Mus musculus Tbc1d22a (TBC1 domain family member 22A)

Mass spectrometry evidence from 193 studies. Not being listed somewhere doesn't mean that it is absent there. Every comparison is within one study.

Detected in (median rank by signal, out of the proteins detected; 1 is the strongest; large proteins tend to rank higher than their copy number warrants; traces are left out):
  MIN6 cells — no. 2400 of 8300 (1 study)
  preosteoclasts — no. 2000 of 5600 (1 study)
  immortalized macrophages — no. 2000 of 4900 (1 study)
  cultured microglia — no. 2400 of 7000 (1 study)
  glomeruli — no. 3000 of 9700 (1 study)
  naive CD4+ T cells — no. 1900 of 3800 (1 study)
  cortex — no. 2500 of 6700 (1 study)
  γδT17 cells — no. 2400 of 6100 (1 study)
  podocytes — no. 2700 of 7400 (1 study)
  Hoxb8-derived macrophages — no. 2300 of 5100 (2 studies, 2000 to 2600)
  liver sinusoidal endothelial cells — no. 2600 of 6500 (1 study)
  liver endothelial cells — no. 2100 of 4100 (1 study)
  pancreas — no. 3000 of 7900 (1 study)
  bone marrow-derived macrophages — no. 2700 of 6300 (6 studies, 2200 to 2900)
  epididymal white adipose tissue — no. 2800 of 6200 (3 studies, 2500 to 3800)
  nucleus pulposus — no. 2400 of 4300 (1 study)
  spinal cord macrophages — no. 3400 of 8400 (1 study)
  sciatic nerve — no. 3100 of 7000 (3 studies, 2600 to 3700)
  spermatocytes — no. 3200 of 7000 (1 study)
  microglia — no. 3000 of 6100 (8 studies, middle half 2900 to 3100)
  E0771 cells — no. 3000 of 6000 (1 study)
  mini-oocytes — no. 3000 of 6000 (1 study)
  primary myoblasts — no. 3000 of 6000 (1 study)
  C2C12 cells — no. 3000 of 6100 (2 studies, 2400 to 3600)
  splenic red pulp macrophages — no. 3100 of 6400 (1 study)
  visceral adipose tissue — no. 3700 of 8700 (1 study)
  striatum — no. 3300 of 7000 (2 studies, 2700 to 3900)
  macrophages — no. 3000 of 5500 (2 studies, 2700 to 3200)
  dorsal root ganglion — no. 3500 of 7900 (3 studies, 3500 to 4200)
  bEnd.3 cells — no. 2900 of 5300 (2 studies, 2900 to 3000)
  subcutaneous adipose tissue — no. 3700 of 8700 (1 study)
  pancreatic islets — no. 3700 of 8400 (3 studies, 3500 to 4600)
  submandibular gland — no. 2400 of 3600 (1 study)
  midbrain — no. 2900 of 5100 (1 study)
  B16-F10 cells — no. 3600 of 7400 (1 study)
  BV-2 cells — no. 3800 of 8100 (1 study)
  paw skin — no. 3500 of 6900 (2 studies, 3300 to 3700)
  brown adipose tissue — no. 3300 of 6100 (2 studies, 2800 to 3800)
  Ba/F3 cells — no. 3200 of 5700 (1 study)
  lung adenocarcinoma cells — no. 3200 of 5500 (1 study)
  round spermatids — no. 3600 of 7000 (1 study)
  heart — no. 3500 of 6500 (3 studies, 1000 to 4600)
  IMG microglial cells — no. 3800 of 7700 (2 studies, 3600 to 4100)
  RAW264.7 cells — no. 3300 of 5700 (2 studies, 3200 to 3400)
  colon epithelial cells — no. 3700 of 7300 (2 studies, 3500 to 3900)
  gonadal white adipocytes — no. 3800 of 7600 (1 study)
  brain — no. 3600 of 6600 (7 studies, 2600 to 4600)
  AML cells — no. 3300 of 5600 (1 study)
  spleen — no. 4000 of 7800 (6 studies, 3600 to 4900)
  hippocampal neurons — no. 3800 of 7300 (2 studies, 3200 to 4400)
  retina — no. 3900 of 7300 (1 study)
  immortalized bone marrow-derived macrophages — no. 3200 of 5100 (3 studies, 1300 to 3300)
  cortical neurons — no. 4000 of 7700 (2 studies, 3900 to 4100)
  diaphragm — no. 3600 of 6100 (1 study)
  soleus muscle — no. 3200 of 4800 (1 study)
  peritoneal exudate cells — no. 3200 of 4700 (1 study)
  adipose tissue — no. 3700 of 6500 (1 study)
  BMA3.1A7 cells — no. 3400 of 5500 (1 study)
  N9 microglia — no. 3700 of 6300 (1 study)
  liver — no. 3900 of 7100 (17 studies, middle half 3700 to 4200)
  Hepa 1-6 cells — no. 4100 of 7800 (1 study)
  ML-1 cells — no. 3900 of 7100 (1 study)
  mast cells — no. 3800 of 6600 (1 study)
  NSC-34 cells — no. 3800 of 6300 (1 study)
  CD4+ T cells — no. 4000 of 7100 (3 studies, 3300 to 4800)
  brain endothelial cells — no. 4000 of 7200 (1 study)
  neuroblastoma tumor — no. 4300 of 8200 (2 studies, 4300 to 4400)
  nucleus accumbens — no. 3500 of 5400 (1 study)
  cerebral cortex — no. 4000 of 7000 (4 studies, 3700 to 4800)
  NIH-3T3 cells — no. 4000 of 6800 (1 study)
  spermatogonia — no. 4100 of 7300 (1 study)
  peritoneal macrophages — no. 4000 of 6800 (1 study)
  hippocampus — no. 4100 of 6800 (9 studies, middle half 3000 to 4300)
  kidney — no. 4200 of 7100 (6 studies, 3700 to 5800)
  lung — no. 4100 of 7000 (9 studies, middle half 3800 to 4800)
  testis — no. 4400 of 7800 (4 studies, 4100 to 4800)
  kidney tubules — no. 3900 of 6100 (2 studies, 3400 to 4400)
  J774A.1 cells — no. 3800 of 5900 (1 study)
  colon — no. 4400 of 7500 (1 study)
  MutuDC cells — no. 4100 of 6400 (1 study)
  bone marrow inflammatory monocytes — no. 4100 of 6700 (1 study)
  fibroblasts — no. 4500 of 7900 (1 study)
  prefrontal cortex — no. 4100 of 6400 (1 study)
  kidney glomerulus — no. 4700 of 8800 (1 study)
  astrocytes — no. 4000 of 6100 (1 study)
  CD8+ T cells — no. 4300 of 7000 (6 studies, 3400 to 4900)
  proximal colon — no. 4000 of 5900 (1 study)
  stomach — no. 4600 of 8000 (2 studies, 3600 to 5700)
  blood progenitor cells — no. 4700 of 8300 (1 study)
  embryonic fibroblasts — no. 4600 of 7900 (4 studies, 4100 to 5900)
  cytotoxic T cells — no. 4000 of 6000 (1 study)
  distal colon — no. 4000 of 6000 (1 study)
  activated B cells — no. 4600 of 7800 (2 studies)
  cortical astrocytes — no. 4200 of 6500 (1 study)
  thymus — no. 4700 of 7900 (2 studies, 4200 to 5100)
  B cells — no. 4100 of 6000 (1 study)
  lung fibroblasts — no. 4500 of 7100 (1 study)
  muscle stem cells — no. 4400 of 6900 (1 study)
  ileum — no. 4200 of 6100 (1 study)
  hypothalamus — no. 4500 of 7100 (3 studies, 4200 to 5000)
  intestinal epithelial cells — no. 4600 of 7300 (1 study)
  ovary — no. 4900 of 7900 (1 study)
  intestine — no. 4900 of 7800 (2 studies, 4700 to 5100)
  neural progenitor cells — no. 4400 of 6300 (1 study)
  skeletal muscle — no. 4900 of 7500 (2 studies, 4200 to 5600)
  thalamus — no. 5300 of 8800 (1 study)
  T cells — no. 4900 of 7400 (1 study)
  primary neurons — no. 5500 of 9200 (1 study)
  forebrain — no. 5000 of 7600 (1 study)
  glomerulus — no. 5000 of 7400 (2 studies, 4300 to 5800)
  hepatoma cells — no. 5700 of 8600 (1 study)

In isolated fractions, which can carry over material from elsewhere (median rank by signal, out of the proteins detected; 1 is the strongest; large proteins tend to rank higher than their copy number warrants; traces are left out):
  bone marrow, cytoplasm — no. 2100 of 7300 (1 study)

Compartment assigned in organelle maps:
  cytoplasm — liver

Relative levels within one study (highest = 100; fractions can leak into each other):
  cultured microglia 100, microglia 65, BV-2 cells 40
  sciatic nerve 100, paw skin 87, dorsal root ganglion 85, dorsal spinal cord 49

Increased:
  mouse embryonic stem cell-derived gastruloids; 120 h vs 0 h: quantified only in 120 h (n=3)
  mini-gut organoids grown from mouse Lgr5+ intestinal stem cells in Matrigel; differentiated enterocyte-like state (Wnt inhibition with IWP-2) vs crypt-like state (Wnt stimulation with CHIR99021): 1.7x (n=3)
  mini-gut organoids grown in Matrigel from mouse Lgr5+ intestinal stem cells; differentiated (Wnt inhibition, IWP-2) vs crypt-like (Wnt stimulation, CHIR99021): 1.7x (n=3)
  cytoplasmic fraction of livers from 3-month-old C57BL/6 mice; hepatocyte-specific Atg7 knockout vs control: 1.6x
  liver of adult male CD2F1 mice; C26 tumour-bearing cachexia vs PBS control, both vehicle-treated: 1.5x (n=4)
  quiescent primary lung fibroblasts from mice, grown to confluence in culture; 32 °C vs 37 °C, both in 350 mOsm/l medium: 1.5x (n=2)
  CD11b-positive microglia isolated from cerebrum of mice; APP NL-G-F knock-in vs wild type, 12 months old: 1.5x (n=3)
  oocyte-like cells (mini-oocytes) induced in culture from mouse embryonic stem cells vs fully grown oocytes collected from ovaries of mice; 4F mini-oocytes (day 21) vs in vivo fully grown oocytes: 2.3x (n=3)
  oocyte-like cells (mini-oocytes) induced in culture from mouse embryonic stem cells vs fully grown oocytes collected from ovaries of mice; 8F mini-oocytes (day 21) vs in vivo fully grown oocytes: 2.4x (n=3)
  visceral white adipose tissue of adult male C57BL/6 mice; high-fat diet vs control diet: 1.8x (n=6)

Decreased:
  B cells purified from lymph nodes of adult C57BL/6 mice; anti-IgM + anti-CD40 (40 h) vs naive: 1.7x (n=3)
  EpCAM+ colonic epithelial cells sorted from distal colon of C57BL/6 mice; wild-type C. rodentium-attached cells (6 dpi) vs uninfected: 1.7x (n=3)
  EpCAM+ colonic epithelial cells sorted from distal colon of C57BL/6 mice; CRM12 C. rodentium-attached cells (6 dpi) vs uninfected: 1.9x (n=3)
  mouse embryonic fibroblasts and early iPSC colonies during reprogramming with Yamanaka factors; CYLD-deficient vs wild-type, day 3 of reprogramming: 2.2x (n=3)
  immortalized mouse macrophages (wild type); LPS (24 h) vs untreated: 1.7x (n=3)
  immortalized mouse macrophages with CRISPR MARCKS knockout; LPS (6 h) vs untreated, in MARCKS knockout cells: 1.7x (n=3)
  immortalized mouse macrophages with CRISPR MARCKS knockout; LPS (24 h) vs untreated, in MARCKS knockout cells: 1.8x (n=3)
  intestinal epithelial cells isolated from the colon of mice; wild-type Citrobacter rodentium infection vs uninfected: 1.3x (n=2)

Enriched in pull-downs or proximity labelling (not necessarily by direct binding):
  anti-FLAG pull-downs from Atg7 knockout mouse embryonic fibroblasts; ATG7(2) pull-down vs empty vector pull-down: quantified only in ATG7(2) bait (n=3)

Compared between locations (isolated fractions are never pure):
  Mus musculus; dorsal spinal cord vs dorsal root ganglia: 1.7x lower (n=6)
  Mus musculus nuclear extract; lung vs liver, ZT7: 2x higher (n=3)

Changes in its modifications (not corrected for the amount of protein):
  S142 phosphorylation (Q8R5A6): ULK1/ULK2 double knockout mouse embryonic fibroblasts; human ULK1 re-expression vs vector control, both starved in HBSS: 7.9x higher (n=5)
  S166 phosphorylation (Q8R5A6): mouse Ba/F3 pro-B cells expressing JAK2 V617F; MEK inhibitor vs DMSO: quantified only in DMSO (n=4)
  S166 phosphorylation (Q8R5A6): mouse Ba/F3 pro-B cells expressing JAK2 V617F; Ybx1 shRNA knockdown vs non-targeting shRNA: 1.7x lower (n=4)
  S166 phosphorylation (Q8R5A6): cortex of 4-6 week-old mice; TrkC D240A;D242A knock-in vs wild type: 1.7x lower (n=4)
  S166 phosphorylation (UID53611): Xrcc5 (Ku80) knockout mouse IB10 embryonic stem cells; 1 Gy X-rays vs unirradiated, 0.5 h after irradiation, in Xrcc5 (Ku80) knockout cells: 2.9x higher (n=4)
  S166 phosphorylation (Q8R5A6): mouse NIH3T3 cell clones stably expressing human Erk1; day 3 vs day 1 after plating, Erk1 R84S: 2.2x higher (n=3)
  T172 phosphorylation (Q8R5A6): mouse 3T3-L1 adipocytes differentiated in culture; antimycin A vs untreated, both insulin-stimulated: 1.7x higher (n=4)
  Y276 phosphotyrosine (Q8R5A6): mouse NMuMG mammary epithelial cells stably expressing the indicated construct; Fgfr2 lacking exon 18 vs full-length Fgfr2: 2.3x lower (n=3)